## Small ribosomal subunit protein bS18 (rpsR) in Pseudomonas putida

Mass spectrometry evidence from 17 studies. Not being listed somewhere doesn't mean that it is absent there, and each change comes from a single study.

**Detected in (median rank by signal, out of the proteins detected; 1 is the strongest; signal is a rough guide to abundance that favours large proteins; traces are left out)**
• cultured cells [rank 150 of 2000 (16 studies, middle half 89 to 200)]

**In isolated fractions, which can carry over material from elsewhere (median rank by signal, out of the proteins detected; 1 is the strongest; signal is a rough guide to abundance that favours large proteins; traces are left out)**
• cultured cells, membranes [rank 190 of 2400 (1 study)]

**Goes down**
• 2-aminoethylphosphonate as sole phosphorus source vs low phosphate — membrane-enriched fraction of cultured Pseudomonas putida BIRD-1 ΔaepXVW mutant cells — 2.1× (n=3)
• CRISPRi of PP_0812, PP_0815 vs control strain — Pseudomonas putida KT2440 isoprenol-producing CRISPRi strains — 2.6× (n=3)
• CRISPRi PP_0368+PP_0528+PP_0812 vs control strain — Pseudomonas putida KT2440 CRISPRi strains engineered for isoprenol production — 2.3× (n=3)
• CRISPRi PP_0812+PP_0813 vs control strain — Pseudomonas putida KT2440 CRISPRi strains engineered for isoprenol production — 2.1× (n=3)
• CRISPRi PP_0812+PP_0815+PP_4189 vs control strain — Pseudomonas putida KT2440 CRISPRi strains engineered for isoprenol production — 1.7× (n=3)
• CRISPRi PP_0813+PP_0814+PP_0815 vs control strain — Pseudomonas putida KT2440 CRISPRi strains engineered for isoprenol production — 1.8× (n=3)
• CRISPRi PP_0814+PP_0815+PP_1506 vs control strain — Pseudomonas putida KT2440 CRISPRi strains engineered for isoprenol production — 2.6× (n=3)
• CRISPRi array targeting PP_0368, PP_0528, PP_0751, PP_0815 vs control strain — Pseudomonas putida KT2440 engineered strains for isoprenol production — 2× (n=3)